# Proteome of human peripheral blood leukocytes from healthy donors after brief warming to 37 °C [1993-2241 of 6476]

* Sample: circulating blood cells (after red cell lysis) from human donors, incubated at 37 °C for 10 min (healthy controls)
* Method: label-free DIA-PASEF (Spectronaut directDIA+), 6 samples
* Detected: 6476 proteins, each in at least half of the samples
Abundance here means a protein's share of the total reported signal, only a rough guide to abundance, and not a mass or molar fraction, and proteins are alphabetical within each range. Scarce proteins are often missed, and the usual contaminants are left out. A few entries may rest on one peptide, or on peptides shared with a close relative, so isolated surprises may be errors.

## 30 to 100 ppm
* AAK1 (AP2-associated protein kinase 1) [A0A096LP25]
* ABCE1 (ATP-binding cassette sub-family E member 1) [P61221]
* ABHD12 (Lysophosphatidylserine lipase ABHD12) [Q8N2K0]
* ABI1 (Abl interactor 1) [Q8IZP0]
* ACAD8 (Isobutyryl-CoA dehydrogenase, mitochondrial) [Q9UKU7]
* ADPGK (ADP-dependent glucokinase) [Q9BRR6]
* ADPRS (ADP-ribosylhydrolase ARH3) [Q9NX46]
* AHCTF1 (Protein ELYS) [Q8WYP5]
* ALDH3A2 (Aldehyde dehydrogenase family 3 member A2) [P51648]
* AMDHD2 (N-acetylglucosamine-6-phosphate deacetylase) [Q9Y303]
* ANKFY1 (Rabankyrin-5) [Q9P2R3]
* AOAH (Acyloxyacyl hydrolase) [P28039]
* AP2S1 (AP-2 complex subunit sigma) [P53680]
* AP3M1 (AP-3 complex subunit mu-1) [Q9Y2T2]
* APP (Amyloid-beta precursor protein) [P05067]
* ARGLU1 (Arginine and glutamate-rich protein 1) [Q9NWB6]
* ARHGAP27 (Rho GTPase-activating protein 27) [Q6ZUM4]
* ARID3A (AT-rich interactive domain-containing protein 3A) [Q99856]
* ATE1 (Arginyl-tRNA--protein transferase 1) [A0A8I5KNT9]
* ATP2B1 (Plasma membrane calcium-transporting ATPase 1) [P20020]
* ATP2B4 (Plasma membrane calcium-transporting ATPase 4) [P23634]
* B4DLN1 (Mitochondrial dicarboxylate carrier)
* BCLAF1 (Bcl-2-associated transcription factor 1) [Q9NYF8]
* BLOC1S1 (Biogenesis of lysosome-related organelles complex 1 subunit 1) [P78537]
* BORCS6 (BLOC-1-related complex subunit 6) [Q96GS4]
* BORCS8 (BLOC-1-related complex subunit 8) [Q96FH0]
* BTF3L4 (Transcription factor BTF3 homolog 4) [Q96K17]
* C7orf25 (UPF0415 protein C7orf25) [Q9BPX7]
* CAPRIN1 (Caprin-1) [Q14444]
* CBX1 (Chromobox protein homolog 1) [P83916]
* CD300LF (CMRF35-like molecule 1) [Q8TDQ1]
* CD74 (HLA class II histocompatibility antigen gamma chain) [P04233]
* CD82 (CD82 antigen) [P27701]
* CEBPB (CCAAT/enhancer-binding protein beta) [P17676]
* CHCHD2 (Coiled-coil-helix-coiled-coil-helix domain-containing protein 2) [Q9Y6H1]
* CHKB (Choline/ethanolamine kinase) [Q9Y259]
* CNOT1 (CCR4-NOT transcription complex subunit 1) [A5YKK6]
* COLGALT1 (Procollagen galactosyltransferase 1) [Q8NBJ5]
* COMMD10 (COMM domain-containing protein 10) [Q9Y6G5]
* COMMD4 (COMM domain-containing protein 4) [Q9H0A8]
* COPS3 (COP9 signalosome complex subunit 3) [Q9UNS2]
* COPS5 (COP9 signalosome complex subunit 5) [Q92905]
* COPS7B (COP9 signalosome complex subunit 7b) [Q9H9Q2]
* CRIP1 (Cysteine-rich protein 1) [P50238]
* CSNK2B (Casein kinase II subunit beta) [P67870]
* CST7 (Cystatin-F) [O76096]
* CTBP1 (C-terminal-binding protein 1) [Q13363]
* CUL2 (Cullin-2) [Q13617]
* CUX1 (Homeobox protein cut-like 1) [P39880]
* CXCL2 (C-X-C motif chemokine 2) [P19875]
* CYB5R4 (Cytochrome b5 reductase 4) [Q7L1T6]
* CYBRD1 (Plasma membrane ascorbate-dependent reductase CYBRD1) [Q53TN4]
* CYLD (Ubiquitin carboxyl-terminal hydrolase CYLD) [Q9NQC7]
* DBN1 (Drebrin) [Q16643]
* DCTN4 (Dynactin subunit 4) [Q9UJW0]
* DCTPP1 (dCTP pyrophosphatase 1) [Q9H773]
* DDI2 (Protein DDI1 homolog 2) [Q5TDH0]
* DDX23 (Probable ATP-dependent RNA helicase DDX23) [Q9BUQ8]
* DDX42 (ATP-dependent RNA helicase DDX42) [Q86XP3]
* DENND1C (DENN domain-containing protein 1C) [Q8IV53]
* DHRS1 (Dehydrogenase/reductase SDR family member 1) [Q96LJ7]
* DIABLO (Diablo IAP-binding mitochondrial protein) [Q9NR28]
* DLAT (Dihydrolipoyllysine-residue acetyltransferase component of pyruvate dehydrogenase complex, mitochondrial) [P10515]
* DNAJA1 (DnaJ homolog subfamily A member 1) [P31689]
* DNAJA4 (DnaJ homolog subfamily A member 4) [Q8WW22]
* DNASE2 (Deoxyribonuclease-2-alpha) [O00115]
* DOCK5 (Dedicator of cytokinesis protein 5) [Q9H7D0]
* DUSP23 (Dual specificity protein phosphatase 23) [Q9BVJ7]
* DYNLT3 (Dynein light chain Tctex-type 3) [P51808]
* EEF1E1 (Eukaryotic translation elongation factor 1 epsilon-1) [O43324]
* EFL1 (Elongation factor-like GTPase 1) [Q7Z2Z2]
* EIF2B1 (Translation initiation factor eIF2B subunit alpha) [Q14232]
* EMC1 (ER membrane protein complex subunit 1) [Q8N766]
* ENDOD1 (Endonuclease domain-containing 1 protein) [O94919]
* ENTPD1 (Ectonucleoside triphosphate diphosphohydrolase 1) [P49961]
* ESAM (Endothelial cell-selective adhesion molecule) [Q96AP7]
* EXOC7 (Exocyst complex component 7) [Q9UPT5]
* FCSK (L-fucose kinase) [Q8N0W3]
* FKBP15 (FK506-binding protein 15) [Q5T1M5]
* FKBP4 (Peptidyl-prolyl cis-trans isomerase FKBP4) [Q02790]
* FLNB (Filamin-B) [O75369]
* FN1 (Fibronectin) [P02751]
* FTH1 (Ferritin heavy chain) [P02794]
* FUNDC2 (FUN14 domain-containing protein 2) [Q9BWH2]
* FYN (Tyrosine-protein kinase Fyn) [P06241]
* GABARAPL1 (Gamma-aminobutyric acid receptor-associated protein-like 1) [Q9H0R8]
* GALE (UDP-glucose 4-epimerase) [Q14376]
* GALT (Galactose-1-phosphate uridylyltransferase) [P07902]
* GATD1 (Glutamine amidotransferase-like class 1 domain-containing protein 1) [Q8NB37]
* GLA (Alpha-galactosidase A) [P06280]
* GLUL (Glutamine synthetase) [P15104]
* GMPS (GMP synthase [glutamine-hydrolyzing]) [P49915]
* GNG7 (Guanine nucleotide-binding protein G(I)/G(S)/G(O) subunit gamma-7) [O60262]
* GOLGA7 (Golgin subfamily A member 7) [Q7Z5G4]
* GPAT3 (Glycerol-3-phosphate acyltransferase 3) [Q53EU6]
* GPR89A/GPR89B (Golgi pH regulator A) [B7ZAQ6]
* GZMH (Granzyme H) [P20718]
* HDGFL2 (Hepatoma-derived growth factor-related protein 2) [Q7Z4V5]
* HIP1 (Huntingtin-interacting protein 1) [O00291]
* IDH3B (Isocitrate dehydrogenase [NAD] subunit beta, mitochondrial) [O43837]
* IGHV3OR16-9 (Immunoglobulin heavy variable 3/OR16-9 (non-functional)) [A0A0B4J2B5]
* IGKV3-20 (Immunoglobulin kappa variable 3-20) [P01619]
* IRF3 (Interferon regulatory factor 3) [Q14653]
* ISG15 (Ubiquitin-like protein ISG15) [P05161]
* ITSN2 (Intersectin-2) [Q9NZM3]
* KIF1B (Kinesin-like protein KIF1B) [O60333]
* KPNA4 (Importin subunit alpha-3) [O00629]
* LACTB (Serine beta-lactamase-like protein LACTB, mitochondrial) [P83111]
* LARS1 (Leucine--tRNA ligase, cytoplasmic) [Q9P2J5]
* LGALS9 (Galectin-9) [O00182]
* LIG3 (DNA ligase 3) [P49916]
* LIMD2 (LIM domain-containing protein 2) [Q9BT23]
* LRPPRC (Leucine-rich PPR motif-containing protein, mitochondrial) [P42704]
* LRRC40 (Leucine-rich repeat-containing protein 40) [Q9H9A6]
* MAOB (Amine oxidase [flavin-containing] B) [P27338]
* MARS1 (Methionine--tRNA ligase, cytoplasmic) [P56192]
* MFSD10 (Major facilitator superfamily domain-containing protein 10) [Q14728]
* MT-ND4 (NADH-ubiquinone oxidoreductase chain 4) [P03905]
* MTARC1 (Mitochondrial amidoxime-reducing component 1) [Q5VT66]
* MYG1 (MYG1 exonuclease) [Q9HB07]
* MYLK (Myosin light chain kinase, smooth muscle) [Q15746]
* NAPG (Gamma-soluble NSF attachment protein) [Q99747]
* NCBP1 (Nuclear cap-binding protein subunit 1) [Q09161]
* NCK2 (Cytoplasmic protein NCK2) [O43639]
* NCOA5 (Nuclear receptor coactivator 5) [Q9HCD5]
* NDUFA13 (NADH dehydrogenase [ubiquinone] 1 alpha subcomplex subunit 13) [Q9P0J0]
* NDUFB4 (NADH dehydrogenase [ubiquinone] 1 beta subcomplex subunit 4) [O95168]
* NDUFB8 (NADH dehydrogenase [ubiquinone] 1 beta subcomplex subunit 8, mitochondrial) [O95169]
* NDUFC2 (NADH dehydrogenase [ubiquinone] 1 subunit C2) [O95298]
* NDUFS7 (NADH dehydrogenase [ubiquinone] iron-sulfur protein 7, mitochondrial) [O75251]
* NIF3L1 (NIF3-like protein 1) [Q9GZT8]
* NOMO1 (BOS complex subunit NOMO1) [Q15155]
* NRBF2 (Nuclear receptor-binding factor 2) [Q96F24]
* NRM (Nurim) [Q8IXM6]
* NT5DC1 (5'-nucleotidase domain-containing protein 1) [Q5TFE4]
* NUMB (Protein numb homolog) [P49757]
* NUP107 (Nuclear pore complex protein Nup107) [P57740]
* NUP133 (Nuclear pore complex protein Nup133) [Q8WUM0]
* NUP153 (Nuclear pore complex protein Nup153) [P49790]
* NUP155 (Nuclear pore complex protein Nup155) [O75694]
* NUP160 (Nuclear pore complex protein Nup160) [Q12769]
* NUP210 (Nuclear pore membrane glycoprotein 210) [Q8TEM1]
* NUP214 (Nuclear pore complex protein Nup214) [A0A8Q3SHZ4]
* OCRL (Inositol polyphosphate 5-phosphatase OCRL) [Q01968]
* ORMDL2/ORMDL3/ORMDL1 (ORM1-like protein 2) [Q53FV1]
* OXCT1 (Succinyl-CoA:3-ketoacid coenzyme A transferase 1, mitochondrial) [P55809]
* OXR1 (Oxidation resistance protein 1) [Q8N573]
* PACS1 (Phosphofurin acidic cluster sorting protein 1) [Q6VY07]
* PAPSS1 (Bifunctional 3'-phosphoadenosine 5'-phosphosulfate synthase 1) [O43252]
* PCBD2 (Pterin-4-alpha-carbinolamine dehydratase 2) [Q9H0N5]
* PCTP (Phosphatidylcholine transfer protein) [Q9UKL6]
* PCYT2 (Ethanolamine-phosphate cytidylyltransferase) [Q99447]
* PDCD5 (Programmed cell death protein 5) [O14737]
* PGGT1B (Geranylgeranyl transferase type-1 subunit beta) [P53609]
* PGM2L1 (Glucose 1,6-bisphosphate synthase) [Q6PCE3]
* PHC2 (Polyhomeotic-like protein 2) [Q8IXK0]
* PITPNB (Phosphatidylinositol transfer protein beta isoform) [P48739]
* PLD1 (Phospholipase D1) [Q13393]
* PLGRKT (Plasminogen receptor (KT)) [Q9HBL7]
* PLPBP (Pyridoxal phosphate homeostasis protein) [O94903]
* PLXNC1 (Plexin-C1) [O60486]
* PMVK (Phosphomevalonate kinase) [Q15126]
* PPP1CC (Serine/threonine-protein phosphatase PP1-gamma catalytic subunit) [P36873]
* PPP1R21 (Protein phosphatase 1 regulatory subunit 21) [Q6ZMI0]
* PRKAG1 (5'-AMP-activated protein kinase subunit gamma-1) [P54619]
* PRKAR2A (cAMP-dependent protein kinase type II-alpha regulatory subunit) [P13861]
* PRPF4 (U4/U6 small nuclear ribonucleoprotein Prp4) [O43172]
* PRPF6 (Pre-mRNA-processing factor 6) [O94906]
* PRRC2C (Protein PRRC2C) [Q9Y520]
* PTMS (Parathymosin) [P20962]
* PUDP (Pseudouridine-5'-phosphatase) [Q08623]
* RAB33B (Ras-related protein Rab-33B) [Q9H082]
* RAD50 (DNA repair protein RAD50) [Q92878]
* RALGAPB (Ral GTPase-activating protein subunit beta) [Q86X10]
* RAP1GDS1 (Rap1 GTPase-GDP dissociation stimulator 1) [P52306]
* RBM4B (RNA-binding protein 4B) [Q9BQ04]
* REPS1 (RalBP1-associated Eps domain-containing protein 1) [Q96D71]
* RFLNB (Refilin-B) [Q8N5W9]
* RHEB (GTP-binding protein Rheb) [Q15382]
* RMC1 (Regulator of MON1-CCZ1 complex) [Q96DM3]
* RPA2 (Replication protein A 32 kDa subunit) [P15927]
* RPL15 (Large ribosomal subunit protein eL15) [P61313]
* RPL35 (Large ribosomal subunit protein uL29) [P42766]
* RPS15 (Small ribosomal subunit protein uS19) [P62841]
* RPS4Y1 (Small ribosomal subunit protein eS4, Y isoform 1) [P22090]
* RPS6KA1 (Ribosomal protein S6 kinase alpha-1) [Q15418]
* RRBP1 (Ribosome-binding protein 1) [Q9P2E9]
* SAMM50 (Sorting and assembly machinery component 50 homolog) [Q9Y512]
* SEC11A (Signal peptidase complex catalytic subunit SEC11A) [P67812]
* SEC61A1 (Protein transport protein Sec61 subunit alpha isoform 1) [P61619]
* SEPTIN2 (Septin-2) [Q15019]
* SHMT2 (Serine hydroxymethyltransferase, mitochondrial) [P34897]
* SHOC2 (Leucine-rich repeat protein SHOC-2) [Q9UQ13]
* SKIC3 (Superkiller complex protein 3) [Q6PGP7]
* SLC15A4 (Solute carrier family 15 member 4) [Q8N697]
* SLC44A1 (Choline transporter-like protein 1) [Q8WWI5]
* SLCO4C1 (Solute carrier organic anion transporter family member 4C1) [Q6ZQN7]
* SMAD2 (Mothers against decapentaplegic homolog 2) [Q15796]
* SMARCA2 (SWI/SNF-related matrix-associated actin-dependent regulator of chromatin subfamily A member 2) [P51531]
* SMG7 (Nonsense-mediated mRNA decay factor SMG7) [Q92540]
* SNAP29 (Synaptosomal-associated protein 29) [O95721]
* SNAPIN (SNARE-associated protein Snapin) [O95295]
* SNCA (Alpha-synuclein) [P37840]
* SNRPD1 (Small nuclear ribonucleoprotein Sm D1) [P62314]
* SNX2 (Sorting nexin-2) [O60749]
* SORD (Sorbitol dehydrogenase) [Q00796]
* SRM (Spermidine synthase) [P19623]
* SRP68 (Signal recognition particle subunit SRP68) [Q9UHB9]
* SRPRA (Signal recognition particle receptor subunit alpha) [P08240]
* SRSF9 (Serine/arginine-rich splicing factor 9) [Q13242]
* SSH3 (Protein phosphatase Slingshot homolog 3) [Q8TE77]
* STAG2 (Cohesin subunit SA-2) [Q8N3U4]
* STK32C (Serine/threonine-protein kinase 32C) [Q86UX6]
* STRN4 (Striatin-4) [Q9NRL3]
* STX4 (Syntaxin-4) [Q12846]
* SYNGR1 (Synaptogyrin-1) [O43759]
* TAF15 (TATA-binding protein-associated factor 2N) [Q92804]
* TBC1D5 (TBC1 domain family member 5) [Q92609]
* TBL1XR1 (F-box-like/WD repeat-containing protein TBL1XR1) [Q9BZK7]
* TGFB1 (Transforming growth factor beta-1 proprotein) [P01137]
* THUMPD1 (THUMP domain-containing protein 1) [Q9NXG2]
* THYN1 (Thymocyte nuclear protein 1) [Q9P016]
* TIMM8A (Mitochondrial import inner membrane translocase subunit Tim8 A) [O60220]
* TLR8 (Toll-like receptor 8) [Q9NR97]
* TM9SF2 (Transmembrane 9 superfamily member 2) [Q99805]
* TMEM154 (Transmembrane protein 154) [Q6P9G4]
* TMEM63A (Mechanosensitive cation channel TMEM63A) [O94886]
* TNPO3 (Transportin-3) [Q9Y5L0]
* TOP1 (DNA topoisomerase 1) [P11387]
* TOR1A (Torsin-1A) [O14656]
* TOR4A (Torsin-4A) [Q9NXH8]
* TPRKB (EKC/KEOPS complex subunit TPRKB) [Q9Y3C4]
* TSC22D4 (TSC22 domain family protein 4) [Q9Y3Q8]
* TSPAN14 (Tetraspanin-14) [Q8NG11]
* TSTD1 (Thiosulfate:glutathione sulfurtransferase) [Q8NFU3]
* TTC38 (Tetratricopeptide repeat protein 38) [Q5R3I4]
* TUBA8 (Tubulin alpha-8 chain) [Q9NY65]
* TXNDC12 (Thioredoxin domain-containing protein 12) [O95881]
* UNC45A (Protein unc-45 homolog A) [Q9H3U1]
* UVRAG (UV radiation resistance-associated gene protein) [Q9P2Y5]
* VPS28 (Vacuolar protein sorting-associated protein 28 homolog) [Q9UK41]
* VPS36 (Vacuolar protein-sorting-associated protein 36) [Q86VN1]
* VSIR (V-type immunoglobulin domain-containing suppressor of T-cell activation) [Q9H7M9]
* WDR48 (WD repeat-containing protein 48) [Q8TAF3]
* WDR77 (Methylosome protein WDR77) [Q9BQA1]
* WDR82 (WD repeat-containing protein 82) [Q6UXN9]
* XPOT (Exportin-T) [O43592]
* ZAP70 (Tyrosine-protein kinase ZAP-70) [P43403]
* ZC3H4 (Zinc finger CCCH domain-containing protein 4) [Q9UPT8]